Gallus gallus BLNK (B-cell linker protein)

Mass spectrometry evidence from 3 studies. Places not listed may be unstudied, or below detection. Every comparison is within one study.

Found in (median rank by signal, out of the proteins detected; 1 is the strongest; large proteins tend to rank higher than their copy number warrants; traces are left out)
- DT40 cells  #1000 of 5100 (2 studies, 680 to 1400)
- bursa of Fabricius (Gallus gallus with Reticuloendotheliosis virus)  #1300 of 5600 (1 study)

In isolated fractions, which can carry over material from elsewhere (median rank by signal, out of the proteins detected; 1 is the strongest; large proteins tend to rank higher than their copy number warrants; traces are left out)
- DT40 cells, chromatin  #430 of 4200 (1 study)